## PRMT7 (Protein arginine methyltransferase 7), Sus scrofa

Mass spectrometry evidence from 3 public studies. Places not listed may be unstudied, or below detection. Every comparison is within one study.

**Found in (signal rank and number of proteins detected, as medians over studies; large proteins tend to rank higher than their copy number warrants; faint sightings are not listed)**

- pancreas	#3000 of 6900 (1 study)
- pancreatic ductal organoids	#3900 of 8300 (1 study)
- pituitary gland	#4300 of 6400 (1 study)